**CTHT_0057340 (Uncharacterized protein), Chaetomium thermophilum [G0SCI4]**

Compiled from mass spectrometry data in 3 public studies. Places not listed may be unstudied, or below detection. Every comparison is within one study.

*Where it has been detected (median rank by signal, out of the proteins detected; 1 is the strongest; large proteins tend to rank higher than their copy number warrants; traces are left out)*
mycelium  rank 1000 of 3700 (1 study)
cultured cells  rank 1700 of 5000 (1 study)

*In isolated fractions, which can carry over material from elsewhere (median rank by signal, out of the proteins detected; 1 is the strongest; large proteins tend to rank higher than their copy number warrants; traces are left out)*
cultured cells, high-molecular-weight SEC fractions  rank 470 of 3000 (1 study)